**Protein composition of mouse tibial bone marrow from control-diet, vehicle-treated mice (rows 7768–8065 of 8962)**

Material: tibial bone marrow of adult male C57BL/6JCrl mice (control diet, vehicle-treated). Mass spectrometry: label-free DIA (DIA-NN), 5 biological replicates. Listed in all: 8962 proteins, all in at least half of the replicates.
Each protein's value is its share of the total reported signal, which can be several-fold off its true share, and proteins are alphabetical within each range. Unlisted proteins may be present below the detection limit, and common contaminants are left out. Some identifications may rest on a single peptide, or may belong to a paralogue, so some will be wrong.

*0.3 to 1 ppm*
gene	protein id	protein name
2310061I04Rik	B8JJ66	RIKEN cDNA 2310061I04 gene
Abcg1	Q64343	ATP-binding cassette sub-family G member 1
Abi3bp	A0A338P6S8	ABI family member 3 binding protein
Acot1	O55137	Acyl-coenzyme A thioesterase 1
Actl6b	Q99MR0	Actin-like protein 6B
Acvrl1	Q61288	Activin receptor type-1-like
Adgrl2	Q8JZZ7	Adhesion G protein-coupled receptor L2
Adhfe1	Q8R0N6	Hydroxyacid-oxoacid transhydrogenase, mitochondrial
Agmo	Q8BS35	Alkylglycerol monooxygenase
Akap11	E9Q777	A kinase anchor protein 11
Aldh5a1	Q8BWF0	Succinate-semialdehyde dehydrogenase, mitochondrial
Alg13	Q9D8C3	UDP-N-acetylglucosamine transferase subunit ALG13
Alms1	Q8K4E0	Centrosome-associated protein ALMS1
Anapc15	P60007	Anaphase-promoting complex subunit 15
Ank3	G5E8K5	Ankyrin-3
Ankrd46	Q8BTZ5	Ankyrin repeat domain-containing protein 46
Apcs	P12246	Serum amyloid P-component
Aph1a	Q8BVF7	Gamma-secretase subunit APH-1A
Apobec1	P51908	C->U-editing enzyme APOBEC-1
Aptx	Q7TQC5	Aprataxin
Arhgap21	Q6DFV3	Rho GTPase-activating protein 21
Arhgap5	P97393	Rho GTPase-activating protein 5
Arhgef37	E9Q5R6	Rho guanine nucleotide exchange factor 37
Arhgef39	Q66JY6	Rho guanine nucleotide exchange factor 39
Arid4b	A2CG63	AT-rich interactive domain-containing protein 4B
Arl5a	Q80ZU0	ADP-ribosylation factor-like protein 5A
Arln	Q99M08	Sarcoplasmic/endoplasmic reticulum calcium ATPase regulator ARLN
Armc9	Q9D2I5	LisH domain-containing protein ARMC9
Asnsd1	Q8BFS9	Asparagine synthetase domain-containing protein 1
Aspa	Q8R3P0	Aspartoacylase
Atg13	Q91YI1	Autophagy-related protein 13
Bap1	Q99PU7	Ubiquitin carboxyl-terminal hydrolase BAP1
Bcl2l11	O54918	Bcl-2-like protein 11
Bclaf3	A2AG58	BCLAF1 and THRAP3 family member 3
Bicral	Q8CHH5	BRD4-interacting chromatin-remodeling complex-associated protein-like
Brpf3	B2KF05	Bromodomain and PHD finger-containing protein 3
Btla	Q7TSA3	B- and T-lymphocyte attenuator
C1qtnf12	Q8R2Z0	Adipolin
C2cd3	Q52KB6	C2 domain-containing protein 3
Calhm2	Q8VEC4	Calcium homeostasis modulator protein 2
Capn3	Q64691	Calpain-3
Card6	E9PWH2	Caspase recruitment domain family, member 6
Ccdc126	Q8BIS8	Coiled-coil domain-containing protein 126
Ccdc59	Q8R2N0	Thyroid transcription factor 1-associated protein 26
Ccdc61	Q3UJV1	Centrosomal protein CCDC61
Ccdc91	Q9D8L5	Coiled-coil domain-containing protein 91
Ccne2	Q9Z238	G1/S-specific cyclin-E2
Ccnq	Q8QZR8	Cyclin-Q
Cdc42bpg	Q80UW5	Serine/threonine-protein kinase MRCK gamma
Cdh1	P09803	Cadherin-1
Cdt1	Q8R4E9	DNA replication factor Cdt1
Cebpd	Q00322	CCAAT/enhancer-binding protein delta
Cenatac	Q4VA36	Centrosomal AT-AC splicing factor
Cep44	Q5HZK1	Centrosomal protein of 44 kDa
Cep63	Q3UPP8	Centrosomal protein of 63 kDa
Cep78	Q6IRU7	Centrosomal protein of 78 kDa
Cfhr1	Q61406	Complement factor H-related 1
Chchd7	Q8K2Q5	Coiled-coil-helix-coiled-coil-helix domain-containing protein 7
Chic2	Q9D9G3	Cysteine-rich hydrophobic domain-containing protein 2
Cmc4	Q61908	Cx9C motif-containing protein 4
Cntrob	Q8CB62	Centrobin
Coa5	Q99M07	Cytochrome c oxidase assembly factor 5
Cox4i2	Q91W29	Cytochrome c oxidase subunit 4 isoform 2, mitochondrial
Cramp1	Q6PG95	Protein cramped-like
Cxadr	P97792	Coxsackievirus and adenovirus receptor homolog
Cxcl5	P50228	C-X-C motif chemokine 5
Cyp39a1	Q9JKJ9	24-hydroxycholesterol 7-alpha-hydroxylase
Cyth2	P63034	Cytohesin-2
Cyth3	O08967	Cytohesin-3
Dab2ip	Q3UHC7	Disabled homolog 2-interacting protein
Ddx28	Q9CWT6	Probable ATP-dependent RNA helicase DDX28
Depdc1b	Q8BH88	DEP domain-containing protein 1B
Dnal4	Q9DCM4	Dynein axonemal light chain 4
Dnase1l1	Q9D7J6	Deoxyribonuclease-1-like 1
Dpep2	A0A2K6EDK8	Dipeptidase
Dus4l	A0A0R4J016	tRNA-dihydrouridine synthase
Dusp22	Q99N11	Dual specificity protein phosphatase 22
Dusp29	Q8BK84	Dual specificity phosphatase 29
Dync2i2	Q5U4F6	Cytoplasmic dynein 2 intermediate chain 2
Echdc2	Q3TLP5	Enoyl-CoA hydratase domain-containing protein 2, mitochondrial
Eef2kmt	Q3UZW7	Protein-lysine N-methyltransferase EEF2KMT
Eif2ak3	E9QQ30	PRKR-like endoplasmic reticulum kinase
Elk4	P41158	ETS domain-containing protein Elk-4
Emcn	Q9R0H2	Endomucin
Eogt	Q8BYW9	EGF domain-specific O-linked N-acetylglucosamine transferase
Evi5l	H3BKQ3	Ecotropic viral integration site 5 like
F2rl3	O88634	Proteinase-activated receptor 4
Faah	O08914	Fatty-acid amide hydrolase 1
Fancg	Q9EQR6	Fanconi anemia group G protein homolog
Fastkd2	Q922E6	FAST kinase domain-containing protein 2, mitochondrial
Fbrs	A0A1N9PTV1	Fibrosin
Fbxl18	E9PYR1	F-box and leucine-rich repeat protein 18
Fbxo45	Q8K3B1	F-box/SPRY domain-containing protein 1
Fdft1	P53798	Squalene synthase
Fgfr1	P16092	Fibroblast growth factor receptor 1
Fhit	E9PZ91	Bis(5'-adenosyl)-triphosphatase
Fhl2	O70433	Four and a half LIM domains protein 2
Flt1	P35969	Vascular endothelial growth factor receptor 1
Fmnl3	Q6ZPF4	Formin-like protein 3
Frmd4a	Q8BIE6	FERM domain-containing protein 4A
Fzd7	Q61090	Frizzled-7
Gan	Q8CA72	Gigaxonin
Gatad1	Q920S3	GATA zinc finger domain-containing protein 1
Gbp10	Q000W5	Guanylate-binding protein 10
Gbp8	Q2V6D6	Guanylate-binding protein 8
Gcat	O88986	2-amino-3-ketobutyrate coenzyme A ligase, mitochondrial
Gcsam	Q6RFH4	Germinal center-associated signaling and motility protein
Gemin2	Q9CQQ4	Gem-associated protein 2
Gfod2	Q9CYH5	Glucose-fructose oxidoreductase domain-containing protein 2
Ggnbp2	Q5SV77	Gametogenetin-binding protein 2
Ggta1	P23336	N-acetyllactosaminide alpha-1,3-galactosyltransferase
Gm21970	F6XX07	Predicted gene 21970
Gm28042	B7ZCM9	Phospholipase A2
Gng10	Q9CXP8	Guanine nucleotide-binding protein G(I)/G(S)/G(O) subunit gamma-10
Gnptab	Q69ZN6	N-acetylglucosamine-1-phosphotransferase subunits alpha/beta
Golga1	Q9CW79	Golgin subfamily A member 1
Gon4l	Q9DB00	GON-4-like protein
Gpm6b	P35803	Neuronal membrane glycoprotein M6-b
Gpr137b	Q8BNQ3	Integral membrane protein GPR137B
Gpr155	A2AWR3	Lysosomal cholesterol signaling protein
Gpt2	Q8BGT5	Alanine aminotransferase 2
Gramd1a	Q8VEF1	Protein Aster-A
Grb10	Q60760	Growth factor receptor-bound protein 10
Gstcd	Q5RL51	Glutathione S-transferase C-terminal domain-containing protein
Gtpbp10	Q8K013	GTP-binding protein 10
Gtpbp3	Q923K4	5-taurinomethyluridine-[tRNA] synthase subunit GTPB3, mitochondrial
Hdac7	Q8C2B3	Histone deacetylase 7
Helq	Q2VPA6	Helicase POLQ-like
Hsd17b7	O88736	3-keto-steroid reductase/17-beta-hydroxysteroid dehydrogenase 7
Hyal1	Q91ZJ9	Hyaluronidase-1
Hycc2	Q8C729	Hyccin 2
Hykk	Q5U5V2	Hydroxylysine kinase
Ifitm1	Q9D103	Interferon-induced transmembrane protein 1
Ift20	Q61025	Intraflagellar transport protein 20 homolog
Ift27	Q9D0P8	Intraflagellar transport protein 27 homolog
Ighv1-19	A0A0A6YWX0	Immunoglobulin heavy variable V1-19
Ighv1-55	A0A075B5W6	Immunoglobulin heavy variable 1-55
Ighv10-3	A0A075B5T6	Immunoglobulin heavy variable V10-3
Ighv14-3	A0A075B5R9	Immunoglobulin heavy variable V14-3
Ighv3-3	A0A075B5S4	Immunoglobulin heavy variable V3-3
Igkv12-89	A0A0G2JGW8	Immunoglobulin kappa chain variable 12-89
Igsf3	Q6ZQA6	Immunoglobulin superfamily member 3
Igsf8	Q8R366	Immunoglobulin superfamily member 8
Inpp5j	P59644	Phosphatidylinositol 4,5-bisphosphate 5-phosphatase A
Ipp	P28575	Actin-binding protein IPP
Irak2	Q8CFA1	Interleukin-1 receptor-associated kinase-like 2
Jade3	Q6IE82	Protein Jade-3
Jmjd8	Q3TA59	JmjC domain-containing protein 8
Jund	P15066	Transcription factor JunD
Katnal1	Q8K0T4	Katanin p60 ATPase-containing subunit A-like 1
Kdelr3	Q8R1L4	ER lumen protein-retaining receptor 3
Kdm5b	Q80Y84	Lysine-specific demethylase 5B
Kif1c	O35071	Kinesin-like protein KIF1C
Klhdc3	A0A0R4J0W0	Kelch domain containing 3
Knop1	Q9Z2Q2	Lysine-rich nucleolar protein 1
Lats2	Q7TSJ6	Serine/threonine-protein kinase LATS2
Lcor	A0A571BF12	Ligand dependent nuclear receptor corepressor
Lhfpl2	Q8BGA2	LHFPL tetraspan subfamily member 2 protein
Lin52	Q8CD94	Protein lin-52 homolog
Lmo7	A0AAQ4VMW3	LIM domain only 7
Lrp10	Q7TQH7	Low-density lipoprotein receptor-related protein 10
Lrrc58	Q3UGP9	Leucine-rich repeat-containing protein 58
Luzp1	Q8R4U7	Leucine zipper protein 1
Lztr1	Q9CQ33	Leucine-zipper-like transcriptional regulator 1
Macir	Q8VEB3	Macrophage immunometabolism regulator
Mapkap1	Q8BKH7	Target of rapamycin complex 2 subunit MAPKAP1
Marchf3	Q8BRX9	E3 ubiquitin-protein ligase MARCHF3
Marchf6	Q6ZQ89	E3 ubiquitin-protein ligase MARCHF6
Marchf8	Q9DBD2	E3 ubiquitin-protein ligase MARCHF8
Megf9	Q8BH27	Multiple epidermal growth factor-like domains protein 9
Mettl15	Q9DCL4	12S rRNA N(4)-cytidine methyltransferase METTL15
Mettl18	Q9CZ09	Histidine protein methyltransferase 1 homolog
Milr1	Q3TB92	Allergin-1
Mrs2	Q5NCE8	Magnesium transporter MRS2 homolog, mitochondrial
Msrb3	Q8BU85	Methionine-R-sulfoxide reductase B3, mitochondrial
Mtcl2	E1U8D0	Microtubule cross-linking factor 2
Mtfr1	Q99MB2	Mitochondrial fission regulator 1
Mtg2	A2AFK4	Mitochondrial ribosome associated GTPase 2
Mtrf1	Q8K126	Peptide chain release factor 1, mitochondrial
Mxi1	P50540	Max-interacting protein 1
Mylk3	Q3UIZ8	Myosin light chain kinase 3
Myoc	O70624	Myocilin
Nab1	Q61122	NGFI-A-binding protein 1
Neu3	Q9JMH7	Sialidase-3
Neurl4	Q5NCX5	Neuralized-like protein 4
Nos1ap	Q9D3A8	Carboxyl-terminal PDZ ligand of neuronal nitric oxide synthase protein
Nr1h2	Q60644	Oxysterols receptor LXR-beta
Nudt8	Q9CR24	Mitochondrial coenzyme A diphosphatase NUDT8
P3h3	Q8CG70	Prolyl 3-hydroxylase 3
Pak4	Q8BTW9	Serine/threonine-protein kinase PAK 4
Papolg	Q6PCL9	Poly(A) polymerase gamma
Pcgf1	Q8R023	Polycomb group RING finger protein 1
Pdcd2l	Q8C5N5	Programmed cell death protein 2-like
Pear1	Q8VIK5	Platelet endothelial aggregation receptor 1
Pex6	Q99LC9	Peroxisomal ATPase PEX6
Pglyrp2	Q8VCS0	N-acetylmuramoyl-L-alanine amidase
Pik3c2b	E9QAN8	Phosphatidylinositol-4-phosphate 3-kinase catalytic subunit type 2 beta
Pik3r5	Q5SW28	Phosphoinositide 3-kinase regulatory subunit 5
Plcb1	Q9Z1B3	1-phosphatidylinositol 4,5-bisphosphate phosphodiesterase beta-1
Plekhm2	Q80TQ5	Pleckstrin homology domain-containing family M member 2
Plxna4	Q80UG2	Plexin-A4
Pmm1	O35621	Phosphomannomutase 1
Polm	Q9JIW4	DNA-directed DNA/RNA polymerase mu
Polr3k	Q9CQZ7	DNA-directed RNA polymerase III subunit RPC10
Pphln1	G3UWD4	Periphilin 1
Ppm1l	Q8BHN0	Protein phosphatase 1L
Ppp1r12b	A6H644	Protein phosphatase 1 regulatory subunit
Ppp1r35	Q9D8C8	Protein phosphatase 1 regulatory subunit 35
Ppp1r37	Q8BKR5	Protein phosphatase 1 regulatory subunit 37
Ppp1r3a	Q99MR9	Protein phosphatase 1 regulatory subunit 3A
Ppp2r3c	Q9JK24	Serine/threonine-protein phosphatase 2A regulatory subunit B'' subunit gamma
Prkag2	Q91WG5	5'-AMP-activated protein kinase subunit gamma-2
Psen2	Q61144	Presenilin-2
Ptprm	P28828	Receptor-type tyrosine-protein phosphatase mu
Rab23	Q9D4I9	RAB23, member RAS oncogene family
Raph1	F2Z3U3	Ras association (RalGDS/AF-6) and pleckstrin homology domains 1
Rchy1	Q9CR50	RING finger and CHY zinc finger domain-containing protein 1
Rdh13	Q8CEE7	Retinol dehydrogenase 13
Relb	Q04863	Transcription factor RelB
Retsat	Q64FW2	All-trans-retinol 13,14-reductase
Rffl	Q6ZQM0	E3 ubiquitin-protein ligase rififylin
Rfxap	Q8VCG9	Regulatory factor X-associated protein
Rhbdd2	Q8VEK2	Rhomboid domain-containing protein 2
Rnase4	Q8C7E4	Ribonuclease 4
Rnf11	Q9QYK7	RING finger protein 11
Rnf13	O54965	E3 ubiquitin-protein ligase RNF13
Rpain	Q9CWY9	RPA-interacting protein
Rpp14	Q9CQH8	Ribonuclease P protein subunit p14
Rps4l	Q3V1Z5	40S ribosomal protein S4
Rtp4	Q9ER80	Receptor-transporting protein 4
Rxra	P28700	Retinoic acid receptor RXR-alpha
Sat2	Q6P8J2	Thialysine N-epsilon-acetyltransferase
Sav1	Q8VEB2	Protein salvador homolog 1
Scara3	Q8C850	Scavenger receptor class A member 3
Scrn1	Q9CZC8	Secernin-1
Selenow	P63300	Selenoprotein W
Serac1	Q3U213	Protein SERAC1
Serpina7	P61939	Thyroxine-binding globulin
Sesn2	P58043	Sestrin-2
Sgcb	P82349	Beta-sarcoglycan
Sgms1	Q8VCQ6	Phosphatidylcholine:ceramide cholinephosphotransferase 1
Sgo1	Q9CXH7	Shugoshin 1
Sigirr	Q9JLZ8	Single Ig IL-1-related receptor
Slc10a7	Q5PT53	Sodium/bile acid cotransporter 7
Slc25a26	Q5U680	Mitochondrial S-adenosylmethionine carrier protein
Slc25a36	Q922G0	Solute carrier family 25 member 36
Slc25a38	Q91XD8	Mitochondrial glycine transporter
Slc2a6	Q3UDF0	Solute carrier family 2, facilitated glucose transporter member 6
Slc35a3	Q8R1T4	UDP-N-acetylglucosamine transporter
Slc9a8	Q8R4D1	Sodium/hydrogen exchanger 8
Snx13	Q6PHS6	Sorting nexin-13
Snx25	E9Q1K0	Sorting nexin 25
Snx7	F8WI30	Sorting nexin 7
Sowahc	Q8C0J6	Ankyrin repeat domain-containing protein SOWAHC
Srgn	P13609	Serglycin
Ssbp4	Q3U4B1	Single stranded DNA binding protein 4
St6galnac4	Q9R2B6	Alpha-N-acetyl-neuraminyl-2,3-beta-galactosyl-1,3-N-acetyl-galactosaminide alpha-2,6-sialyltransferase
Stxbp5l	Q5DQR4	Syntaxin-binding protein 5-like
Tcp11l1	Q8BTG3	T-complex protein 11-like protein 1
Tecpr2	Q3UH45	Tectonin beta-propeller repeat containing 2
Tefm	Q5SSK3	Transcription elongation factor, mitochondrial
Them4	Q3UUI3	Acyl-coenzyme A thioesterase THEM4
Timm10b	Q9WV96	Mitochondrial import inner membrane translocase subunit Tim10 B
Tmco4	Q91WU4	Transmembrane and coiled-coil domain-containing protein 4
Tmem134	Q8R0J4	Transmembrane protein 134
Tmem143	Q8VD26	Transmembrane protein 143
Tmem163	Q8C996	Transmembrane protein 163
Tnfrsf1a	P25118	Tumor necrosis factor receptor superfamily member 1A
Tnip2	Q99JG7	TNFAIP3-interacting protein 2
Top3a	O70157	DNA topoisomerase 3-alpha
Tp53bp2	Q8CG79	Apoptosis-stimulating of p53 protein 2
Trim32	Q8CH72	E3 ubiquitin-protein ligase TRIM32
Txndc16	Q7TN22	Thioredoxin domain-containing protein 16
U2af1l4	Q8BGJ9	Splicing factor U2AF 26 kDa subunit
Ube2q2	Q8K2Z8	Ubiquitin-conjugating enzyme E2 Q2
Uqcc5	Q8C1Q6	Ubiquinol-cytochrome c reductase complex assembly factor 5
Vcan	E9PYH0	Versican core protein
Vps37a	Q8CHS8	Vacuolar protein sorting-associated protein 37A
Wdr53	Q9DB94	WD repeat-containing protein 53
Wdr83	Q9DAJ4	WD repeat domain-containing protein 83
Wrap53	Q8VC51	Telomerase Cajal body protein 1
Xk	Q9QXY7	Endoplasmic reticulum membrane adapter protein XK
Yes1	Q04736	Tyrosine-protein kinase Yes
Zbtb1	Q91VL9	Zinc finger and BTB domain-containing protein 1
Zbtb34	A2ATY4	Zinc finger and BTB domain containing 34
Zc2hc1a	Q8BJH1	Zinc finger C2HC domain-containing protein 1A
Zc3h12a	Q5D1E7	Endoribonuclease ZC3H12A
Zc3hav1l	Q8BFR1	Zinc finger CCCH-type antiviral protein 1-like
Zcchc17	Q9ESX4	Zinc finger CCHC domain-containing protein 17
Zfp512b	B7ZCR6	Zinc finger protein 512B
Zfp825	A0A1Y7VK00	Zinc finger protein 825
Zfp869	Q9DC47	Zinc finger protein 869
Zfp977	L7N2E7	Zinc finger protein 977
Znf414	Q9DCK4	Zinc finger protein 414
Znf451	Q8C0P7	E3 SUMO-protein ligase ZNF451
Znf48	Q3US17	Zinc finger protein 48
Znf768	Q8R0T2	Zinc finger protein 768
Zscan21	Q07231	Zinc finger and SCAN domain-containing protein 21